Oryza sativa Os06g0653900 (Os06g0653900 protein)

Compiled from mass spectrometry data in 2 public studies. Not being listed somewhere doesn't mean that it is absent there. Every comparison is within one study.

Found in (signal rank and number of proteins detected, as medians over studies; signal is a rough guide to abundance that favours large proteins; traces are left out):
- seed; rank 2100 of 6000 (1 study)
- leaf; rank 4200 of 7500 (1 study)

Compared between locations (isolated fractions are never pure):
- seed vs leaf — Oryza sativa — 6.4-fold higher (n=3)